# Chaperone Ric-8B (Ric8b) in Mus musculus

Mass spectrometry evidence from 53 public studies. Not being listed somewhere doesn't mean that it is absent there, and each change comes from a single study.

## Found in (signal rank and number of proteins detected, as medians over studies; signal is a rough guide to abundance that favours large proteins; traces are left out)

  forearm bone [#2300 of 6400 (1 study)]
  femur [#2300 of 6200 (1 study)]
  retina [#2500 of 6100 (5 studies, 690 to 3400)]
  olfactory bulb [#2200 of 4800 (2 studies, 1600 to 2900)]
  pelvis [#2700 of 6100 (1 study)]
  neuroblastoma tumor [#3200 of 8200 (2 studies, 3200 to 3300)]
  striatum [#3300 of 7800 (3 studies, 390 to 5300)]
  neural retina [#3200 of 6200 (2 studies, 2800 to 3600)]
  kidney [#3900 of 8700 (2 studies, 2700 to 5000)]
  nucleus accumbens [#3000 of 5400 (1 study)]
  cerebellum [#3300 of 6000 (1 study)]
  primary neurons [#4200 of 9200 (1 study)]
  MIN6 cells [#4100 of 8300 (1 study)]
  NIH-3T3 cells [#3600 of 5700 (1 study)]
  anterior presomitic mesoderm [#4200 of 7500 (1 study)]
  brain [#4200 of 7500 (9 studies, middle half 3900 to 4500)]
  posterior presomitic mesoderm [#4200 of 7400 (1 study)]
  pluripotent stem cells [#4200 of 7000 (1 study)]
  somites [#4300 of 7500 (1 study)]
  spinal cord neural stem cells [#3700 of 5400 (1 study)]
  embryonic stem cells [#4300 of 7200 (4 studies, 2600 to 5000)]
  Th2 cells [#4400 of 7100 (1 study)]
  thalamus [#5000 of 8800 (1 study)]
  T cells [#4600 of 7400 (1 study)]
  spleen [#5000 of 8600 (2 studies, 4400 to 5700)]
  cortical neurons [#5100 of 8600 (1 study)]
  hippocampus [#4700 of 7300 (3 studies, 2200 to 4900)]
  cerebral cortex [#5200 of 8600 (1 study)]
  liver [#6100 of 11000 (1 study)]
  embryo head [#5100 of 7400 (1 study)]
  glomeruli [#6400 of 9700 (1 study)]

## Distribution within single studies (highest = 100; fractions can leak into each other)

  cerebellum 100, hippocampus 42, cerebral cortex 25
  brain 100, kidney 55, liver 33
  fractions of neural stem cells: cytosol 100, whole 67, nucleus 28
  olfactory bulb 100, striatum 28, tectum 26, frontal cortex 22, down to cerebellum 15

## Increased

  Compound 27 Elovl1 inhibitor (5 days) vs vehicle — cytoplasmic fraction of bone marrow cells from INR leukemic mice co-cultured with bone marrow endothelial cells — 1.5× (n=3)
  450 mOsm/l medium vs 350 mOsm/l control, both at 37 °C — quiescent primary lung fibroblasts from mice, grown to confluence in culture — 1.5× (n=2)
  early diplotene vs late pachytene spermatocytes — sorted male germ cells from mouse testis — quantified only in Early diplotene (n=3)

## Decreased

  T-cadherin siRNA vs control siRNA — C2C12 mouse myotubes — 2.2× (n=4)
  32 °C vs 37 °C, both in 350 mOsm/l medium — quiescent primary lung fibroblasts from mice, grown to confluence in culture — 1.4× (n=2)

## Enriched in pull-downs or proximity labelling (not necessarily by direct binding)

  anti-α5 IP vs anti-Gria2/3 control IP — immunoprecipitates from mouse olfactory bulb extract — 2× (n=4)
  anti-Neuroligin 2 IP vs anti-Gria2/3 control IP — immunoprecipitates from mouse olfactory bulb extract — 2.2× (n=4)

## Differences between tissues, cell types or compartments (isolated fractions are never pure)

  kidney vs brain — Mus musculus — 1.8× lower (n=2)
  liver vs brain — Mus musculus — 3× lower (n=2)
  nucleus vs whole cell input — mouse neural stem cells — 2.4× lower (n=4)
  nucleus vs cytosol — mouse neural stem cells — 3.7× lower (n=4)